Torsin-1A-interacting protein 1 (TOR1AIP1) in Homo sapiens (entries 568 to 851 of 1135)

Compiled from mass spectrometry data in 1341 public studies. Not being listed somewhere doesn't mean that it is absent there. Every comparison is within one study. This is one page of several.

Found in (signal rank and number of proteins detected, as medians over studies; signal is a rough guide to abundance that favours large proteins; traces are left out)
- PEER cells: #1400 of 3400 (1 study)
- cytotrophoblast progenitor cells: #1300 of 2900 (1 study)
- iPSC-derived cardiomyocytes: #1600 of 4600 (6 studies, 1100 to 2200)
- TEX cells: #1900 of 6800 (1 study)
- neural progenitor cells: #2000 of 7300 (3 studies, 1400 to 2800)
- pancreas: #1400 of 3600 (6 studies, 540 to 2700)
- patient-derived tumoroids: #1900 of 6600 (1 study)
- skin: #1400 of 3600 (8 studies, middle half 1300 to 1600)
- Hs 766T cells: #1200 of 2700 (1 study)
- SUP-T1 cells: #1300 of 3100 (1 study)
- honeycomb cyst airway: #1400 of 3500 (1 study)
- gastric tumor stroma: #940 of 1500 (1 study)
- Hs 578T cells: #1800 of 5600 (2 studies, 620 to 3000)
- colon: #1600 of 4400 (6 studies, 900 to 2400)
- colon organoids: #1800 of 5400 (2 studies, 1500 to 2100)
- induced pluripotent stem cells: #2100 of 7300 (18 studies, middle half 1500 to 2800)
- primary hepatocytes: #1800 of 5400 (2 studies, 1700 to 1800)
- patient-derived glioblastoma cells: #1500 of 4100 (1 study)
- NB4 cells: #1700 of 4900 (2 studies, 830 to 2600)
- iPSC-derived neurons: #2000 of 6800 (6 studies, 1500 to 2900)
- intracellular in epithelial cells (Pseudomonas aeruginosa with Homo sapiens): #1600 of 4200 (1 study)
- jejunal enteroids: #2000 of 6700 (1 study)
- liver: #1700 of 4700 (19 studies, middle half 1300 to 2100)
- thyroid: #1100 of 2000 (2 studies)
- meningioma: #980 of 1600 (2 studies, 610 to 1400)
- adrenal medulla: #1200 of 2400 (1 study)
- adipose-derived stem cells: #1400 of 3100 (1 study)
- KCNR cells: #2300 of 8700 (1 study)
- glioblastoma stem cells: #1300 of 2900 (2 studies, 730 to 2000)
- renal proximal tubular epithelial cells (Homo sapiens with BK polyomavirus): #2100 of 7500 (1 study)
- aortic valve: #1500 of 3800 (1 study)
- ECRF24 cells: #1400 of 3300 (1 study)
- BT-474 cells: #2200 of 7700 (2 studies, 1600 to 2700)
- seminal vesicle: #1100 of 1800 (1 study)
- hESC-derived organoids: #2100 of 7200 (1 study)
- A1847 cells: #1700 of 4400 (1 study)
- DLD-1 cells: #1600 of 4200 (8 studies, middle half 1200 to 1700)
- sonicate fluid: #1300 of 2700 (1 study)
- cancer cell lines: #2100 of 6900 (2 studies, 1800 to 2400)
- KARPAS-45 cells: #1500 of 3400 (1 study)
- P12-ICHIKAWA cells: #1500 of 3300 (1 study)
- skin organoid epidermis: #2200 of 7100 (1 study)
- HCT-15 cells: #2000 of 5900 (2 studies, 1700 to 2300)
- left ventricle: #1800 of 5000 (5 studies, 1700 to 2300)
- PC-3 cells: #2000 of 5800 (10 studies, middle half 1800 to 2200)
- iPS cells: #2200 of 7100 (2 studies, 1400 to 2900)
- iPSC-derived neuronal cells: #2300 of 7600 (1 study)
- SUIT-2 cells: #1300 of 2500 (1 study)
- SNU-387 cells: #2100 of 6300 (2 studies, 1700 to 2500)
- rectal cancer: #1600 of 4000 (1 study)
- OMM2.5 cells: #1500 of 3400 (1 study)
- Caki-1 cells: #1500 of 3400 (1 study)
- HCCLM3 cells: #2000 of 5800 (1 study)
- ALL-SIL cells: #1500 of 3300 (1 study)
- hepatocyte-like cells: #1500 of 3300 (1 study)
- glioma stem cells: #2200 of 7000 (3 studies, 1300 to 3000)
- SK-HEP-1 cells: #1600 of 3600 (1 study)
- telencephalic organoids: #2000 of 5900 (1 study)
- A549 cells (Homo sapiens with Influenza B virus): #1900 of 5300 (1 study)
- PL45 cells: #1300 of 2500 (1 study)
- adipocytes: #1500 of 3000 (1 study)
- HFE145 cells: #1300 of 2400 (1 study)
- MAST109 cells: #2500 of 8700 (1 study)
- sperm: #1900 of 5000 (4 studies, 1200 to 3500)
- UMRC-2 cells: #1300 of 2400 (1 study)
- SCaBER cells: #2000 of 5400 (1 study)
- subcutaneous adipose tissue: #1800 of 4800 (2 studies, 1800 to 1900)
- RPE1 cells: #1700 of 3800 (4 studies, 890 to 2200)
- left ventricle myocardium: #1400 of 2800 (1 study)
- stem cell-derived cardiomyocyte aggregates: #1700 of 4000 (1 study)
- OVCAR-8 cells: #2100 of 6300 (2 studies, 1300 to 3000)
- OCI-Ly1 cells: #2400 of 7900 (1 study)
- ascending colon: #1300 of 2300 (1 study)
- induced neurons: #2200 of 6700 (4 studies, 1900 to 2700)
- cortical organoids: #1900 of 4900 (4 studies, 1300 to 2900)
- OV81.2 cells: #2300 of 7200 (1 study)
- brain: #1900 of 4900 (4 studies, 780 to 2100)
- MKN cells: #1300 of 2200 (1 study)
- meninges: #1500 of 3100 (1 study)
- H1975 cells: #1500 of 3000 (1 study)
- dental pulp stem cells: #1900 of 4400 (1 study)
- OVSAHO cells: #2000 of 5000 (1 study)
- HFF-1 cells (Homo sapiens with Monkeypox virus): #1600 of 3000 (1 study)
- hepatic progenitor cells: #1600 of 3400 (1 study)
- aortic smooth muscle cells: #2000 of 5300 (1 study)
- high-grade glioma: #1700 of 3500 (2 studies, 1200 to 2100)
- MKN45 cells: #1400 of 2400 (1 study)
- BLM cells: #2500 of 7700 (1 study)
- RERF-LC-KJ cells: #1600 of 3300 (1 study)
- trophoblast stem cells: #2100 of 5200 (2 studies, 1400 to 2700)
- colorectal adenoma: #2100 of 5200 (2 studies, 1800 to 2400)
- hepatocyte spheroids: #1600 of 3100 (2 studies, 1200 to 2000)
- stratum corneum: #1700 of 3500 (1 study)
- cerebral organoids: #2200 of 5700 (8 studies, middle half 1800 to 2600)
- HEK293 Flp-In cells: #2600 of 8400 (1 study)
- LNCaP AI cells: #2400 of 6700 (1 study)
- iPSC-derived midbrain progenitor cells: #2400 of 6700 (1 study)
- H1688 cells: #1300 of 2200 (1 study)
- myotubes: #1500 of 2500 (3 studies, 1100 to 2000)
- 2102Ep cells: #1600 of 3200 (1 study)
- intestinal epithelial cell monolayers: #2200 of 5500 (1 study)
- heart: #1900 of 4300 (2 studies, 1700 to 2100)
- ACHN cells: #1700 of 3400 (1 study)
- alveolar type 2 epithelial cells: #1500 of 2600 (1 study)
- Kasumi-1 cells: #2000 of 4500 (3 studies, 960 to 2800)
- SCC61 cells: #1700 of 3300 (1 study)
- Huh7 xenograft tumor (Homo sapiens with Mus musculus): #2000 of 4400 (1 study)
- cardiac organoids: #2100 of 5200 (2 studies, 1600 to 2700)
- uterine fluid: #1500 of 2400 (1 study)
- WaGa cells (Homo sapiens with Merkel cell polyomavirus): #1900 of 4200 (1 study)
- double-positive cells: #2300 of 5800 (1 study)
- olfactory mucosa: #1700 of 3300 (1 study)
- Caki-2 cells: #1700 of 3300 (1 study)
- C1R cells: #1400 of 2200 (1 study)
- LUHMES cells: #2100 of 4700 (2 studies, 1800 to 2300)
- Caco-2 cells: #2200 of 5200 (3 studies, 1500 to 3000)
- small airway: #1500 of 2600 (1 study)
- iPSC-derived cortical neurons: #2200 of 5500 (2 studies, 1800 to 2700)
- OMM2.3 cells: #1700 of 3300 (1 study)
- pancreatic β-like cell spheroids: #1500 of 2400 (1 study)
- JSQ-3 cells: #1700 of 3300 (1 study)
- Burkitt lymphoma tumor: #2100 of 4900 (1 study)
- NUGC-4 cells: #1500 of 2300 (1 study)
- HFF cells infected with parasites (Toxoplasma gondii with Homo sapiens): #1900 of 4000 (1 study)
- Huh-7 Lunet cells: #1600 of 2700 (1 study)
- skeletal muscle: #1900 of 3900 (4 studies, 1900 to 3300)
- COR-L24 cells: #2800 of 8500 (1 study)
- myocardium: #2400 of 6000 (1 study)
- hepatocytes: #1800 of 3500 (7 studies, 1200 to 2100)
- stem cell-derived cerebral organoids: #2300 of 5600 (1 study)
- iPSC-derived podocytes: #1800 of 3400 (1 study)
- BJ fibroblasts: #1600 of 2500 (1 study)
- SW48 cells: #1800 of 3400 (1 study)
- MDA-MB-415 cells: #2000 of 4000 (1 study)
- hippocampal graft (Homo sapiens with Mus musculus): #2800 of 7600 (1 study)
- diffuse intrinsic pontine glioma cells: #1600 of 2600 (1 study)
- esophageal epithelium: #1600 of 2500 (1 study)
- jejunal mucosa: #2600 of 6400 (1 study)
- IMR-32 cells: #1800 of 3200 (1 study)
- endometrium: #2000 of 4000 (1 study)
- Patu-T cells: #1700 of 2800 (1 study)
- HFFF-TERT fibroblasts (Homo sapiens with human cytomegalovirus): #2400 of 5800 (1 study)
- Purkinje cells: #1900 of 3400 (1 study)
- 786-O cells: #1500 of 2200 (1 study)
- pluripotent stem cells: #2400 of 5600 (1 study)
- pancreatic ductal adenocarcinoma xenograft (Homo sapiens with Mus musculus): #1700 of 2800 (1 study)
- CaOV3 cells: #2300 of 5000 (1 study)
- QH cells: #2000 of 3500 (1 study)
- neuroepithelial stem cells: #1900 of 3200 (1 study)
- bone marrow mesenchymal progenitor cells: #1900 of 3500 (1 study)
- Ramos cells: #2700 of 6600 (3 studies, 2000 to 2800)
- HCC1937 cells: #2100 of 4100 (1 study)
- neurons: #2500 of 5800 (1 study)
- visceral adipose tissue: #1600 of 2500 (1 study)
- soleus muscle: #2300 of 4700 (2 studies, 590 to 4000)
- WPMY-1 cells: #1800 of 3100 (1 study)
- infrarenal aorta: #1600 of 2300 (1 study)
- SW480 and SW620 cells: #2000 of 3700 (1 study)
- pluripotent stem cell-derived neurons: #2100 of 4100 (1 study)
- blood: #2000 of 3400 (1 study)
- lymphoma cell lines: #3200 of 9100 (1 study)
- fibroblastic foci: #1800 of 2700 (1 study)
- placenta: #1700 of 2500 (1 study)
- interventricular septum: #2500 of 5400 (1 study)
- iPSC-derived cardiomyocyte differentiation culture: #2200 of 4400 (1 study)
- motor cortex: #1900 of 3000 (1 study)
- NIH:OVCAR-3 cells: #2400 of 4900 (1 study)
- ACH-3P cells: #1800 of 2600 (1 study)
- cerebral cortex: #2600 of 5500 (4 studies, 980 to 3000)
- differentiated neurons: #2000 of 3200 (1 study)
- SK-MEL-147 cells: #3100 of 8000 (1 study)
- JeKo-1 cells: #2600 of 5500 (1 study)
- SQ20B cells: #2000 of 3200 (1 study)
- hippocampus: #2500 of 4800 (3 studies, 2400 to 2900)
- hematopoietic stem cells: #2100 of 3500 (1 study)
- PeTa cells: #2200 of 3700 (1 study)
- iPSC-derived dopaminergic neurons: #3400 of 8800 (1 study)
- ChiPS4 cells: #2300 of 3900 (1 study)
- choroid plexus organoids: #2900 of 6300 (1 study)
- epithelial cells: #2000 of 2900 (1 study)
- 2-cell embryo: #3000 of 6100 (1 study)
- perirhinal cortex: #2700 of 4900 (1 study)
- colorectal cancer organoids: #3000 of 6300 (2 studies, 2700 to 3400)
- cerebellum: #2300 of 3800 (3 studies, 2000 to 2500)
- A431/CCKBR cells: #2300 of 3500 (1 study)
- 143B cells: #2600 of 4500 (1 study)
- blood platelets: #2500 of 4100 (1 study)
- jejunal enterocytes: #3000 of 6200 (1 study)
- HEK293T cells (Homo sapiens with Severe acute respiratory syndrome coronavirus 2): #2800 of 5200 (1 study)
- BxPC-3 cells: #2200 of 3300 (3 studies, 1300 to 2300)
- low-grade serous ovarian cancer cells: #2300 of 3400 (1 study)
- epidermis of skin equivalent: #2400 of 3700 (1 study)
- olfactory bulb: #2300 of 3300 (1 study)
- entorhinal cortex: #2700 of 4800 (1 study)
- SK-MEL-239 cells: #2700 of 4700 (1 study)
- brain organoids (Homo sapiens with Oropouche virus): #2900 of 5200 (1 study)
- colon goblet cells: #3300 of 6800 (1 study)
- transplanted colon organoids: #2800 of 4700 (1 study)
- CA1 region of hippocampus: #3000 of 5300 (1 study)
- temporal cortex: #3200 of 5300 (1 study)
- iPSC-derived midbrain dopaminergic neurons: #3700 of 6800 (2 studies, 3100 to 4200)
- lung microvascular endothelial cells: #3100 of 4600 (1 study)
- substantia nigra: #3500 of 5000 (2 studies, 3300 to 3700)
- Flp-In 293 cells: #4300 of 7700 (1 study)
- blastocyst: #3800 of 5800 (1 study)
- white matter: #4400 of 6900 (1 study)

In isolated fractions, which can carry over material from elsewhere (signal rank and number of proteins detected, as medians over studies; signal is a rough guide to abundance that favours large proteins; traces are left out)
- metastatic melanoma tissue, extracellular vesicles: #160 of 6000 (1 study)
- SHEP21N cells, membranes: #130 of 3200 (1 study)
- foreskin fibroblasts, nucleus: #190 of 4500 (1 study)
- HEK293T cells, REEP5-positive ER membrane vesicles: #220 of 3700 (1 study)
- PNT2 cells, membranes: #210 of 3000 (1 study)
- glioblastoma cells, mitochondria-associated membranes: #340 of 7500 (1 study)
- dermal fibroblasts, extracellular matrix: #160 of 1400 (1 study)
- HEK293T cells, SEC61b-positive ER membrane vesicles: #180 of 1700 (1 study)
- fibroblasts, nucleus (Homo sapiens with Murine respirovirus): #430 of 6600 (1 study)
- fibroblasts, nucleus: #440 of 6600 (1 study)
- P493-6 cells, membranes: #340 of 2700 (1 study)
- lung adenocarcinoma cell lines, membranes: #310 of 2200 (1 study)
- HL-60 cells, nucleus: #300 of 1900 (1 study)
- kidney tubulointerstitium, cellular fraction: #310 of 2000 (1 study)
- wound fluid, peptide fraction (<30 kDa filtrate): #210 of 840 (1 study)
- SK-BR-3 cells, membranes: #350 of 2500 (1 study)
- SU-DHL-5 cells, chromatin: #430 of 3400 (1 study)
- HCT116 cells, membranes: #360 of 2400 (1 study)
- T47D cells, mitochondria: #350 of 2100 (1 study)
- BEAS-2B cells, nucleus: #460 of 3600 (1 study)
- SH-SY5Y cells, extracellular neuromelanin-like granules: #350 of 1900 (1 study)
- glomerulus, cellular fraction: #400 of 2300 (1 study)
- HCT116 cells, nucleus: #500 of 3500 (3 studies, 290 to 1000)
- coronary artery endothelial cells, nucleus: #290 of 1200 (1 study)
- MOLM-13 cells, mitochondria: #410 of 2100 (1 study)
- fibroblasts, mitochondria: #430 of 2300 (1 study)
- PC-3 cells, membranes: #660 of 4600 (1 study)
- HEK293T cells, gel filtration complex fractions: #380 of 1500 (1 study)
- NCI-H358 cells in decellularized lung scaffold, extracellular matrix extract (Homo sapiens with Rattus norvegicus): #530 of 3000 (1 study)
- SH-SY5Y cells, cell surface: #480 of 2300 (1 study)
- N/TERT keratinocytes, cell surface: #530 of 2800 (1 study)
- MDA-MB-231 cells, nucleus: #680 of 4600 (1 study)
- HEK293 cells, nucleoplasm: #590 of 3400 (1 study)
- lung, extracellular vesicles: #440 of 1800 (1 study)
- engineered vascular tissue, ECM-enriched extract (guanidine): #920 of 7800 (1 study)
- KBM-7 cells, chromatin: #610 of 3200 (1 study)
- aorta, heparin cation exchange peak: #480 of 1900 (1 study)
- cerebral cortex, microvessels: #860 of 6100 (1 study)
- HEK293T cells, microsomes: #930 of 6400 (1 study)
- NCI-H358 tumoroids, extracellular matrix extract: #590 of 2500 (1 study)
- MCF7 cells, membrane and organelle fraction: #510 of 1800 (1 study)
- IMR-90 cells, insoluble fraction: #1000 of 7300 (1 study)
- DOK cells, migrasomes: #580 of 2300 (1 study)
- HBEC34-KT cells, culture medium: #870 of 5000 (1 study)
- pancreatic cancer cell lines, cell surface: #740 of 3600 (1 study)
- 16HBE14o- cells, microvesicles: #760 of 3800 (1 study)
- iPSC-derived cardiac fibroblast matrix, decellularized extracellular matrix: #950 of 5700 (1 study)
- myeloma plasma cells, cell surface: #560 of 2000 (1 study)
- U2OS cells, chromatin: #770 of 3600 (2 studies, 720 to 820)
- rhabdomyosarcoma cells, membranes: #870 of 4500 (1 study)
- pancreatic cancer cell lines, nucleus: #690 of 2800 (1 study)
- K562 cells, mitochondria: #730 of 3100 (1 study)
- RPMI 8226 cells, cell surface: #700 of 2900 (2 studies, 580 to 830)
- neuroblastoma xenograft, plasma membrane: #870 of 4400 (1 study)
- MDA-MB-231 cells, mitochondria: #620 of 2100 (1 study)
- HEK293 cells, polysome fractions 11-20: #680 of 2300 (1 study)
- HEK293 cells, mitochondria: #1200 of 7000 (2 studies, 810 to 1600)
- engineered vascular tissue, soluble extract: #1300 of 8100 (1 study)
- NCCIT cells, membranes: #850 of 3400 (1 study)
- HEK293T cells, lysosomes: #770 of 2700 (1 study)
- MDA-MB-231 cells, membranes: #970 of 4300 (1 study)
- Huh7 cells, nucleus: #970 of 4200 (1 study)
- MM.1S cells, cell surface: #800 of 2900 (1 study)
- HEK293 cells, chromatin: #1000 of 4500 (1 study)
- IMR-5 cells, plasma membrane: #1000 of 4500 (1 study)
- Huh7 cells, cytoplasm: #1200 of 5700 (1 study)
- K562 cells, mitochondria insoluble fraction: #800 of 2700 (1 study)
- L363 cells, cell surface: #870 of 3000 (1 study)
- Kelly cells, plasma membrane: #950 of 3400 (1 study)
- K562 cells, NP-40-soluble fraction: #1300 of 5400 (1 study)
- HEK293F cells, nucleus: #1300 of 5100 (1 study)
- SK-N-BE(2)-C cells, plasma membrane: #1300 of 4900 (1 study)
- retinal pigment epithelium, mitochondria-enriched fraction: #1200 of 4100 (1 study)
- LAPC-4 cells, extracellular vesicles: #1400 of 5600 (1 study)
- foreskin fibroblasts, cytoplasm: #1500 of 5900 (1 study)
- fibroblasts, organelles: #1700 of 6700 (1 study)
- A549 cells, early endosomes (Homo sapiens with Influenza A virus): #2000 of 7400 (1 study)
- fibroblasts, organelles (Homo sapiens with Murine respirovirus): #2000 of 6700 (1 study)